## Felis catus UQCRC2, Ubiquinol-cytochrome c reductase core protein 2

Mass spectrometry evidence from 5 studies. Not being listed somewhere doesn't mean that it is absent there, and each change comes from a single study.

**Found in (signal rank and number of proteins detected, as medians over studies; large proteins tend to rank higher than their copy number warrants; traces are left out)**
brain — no. 100 of 1300 (1 study)
renal medulla — no. 140 of 2400 (1 study)
skeletal muscle — no. 160 of 2100 (1 study)
renal cortex — no. 220 of 2600 (1 study)
oocytes — no. 600 of 3200 (1 study)
connective tissue — no. 950 of 1800 (1 study)

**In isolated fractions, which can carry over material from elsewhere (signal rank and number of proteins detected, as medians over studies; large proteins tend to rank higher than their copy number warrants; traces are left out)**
kidney, amyloid fibril extract — no. 33 of 390 (1 study)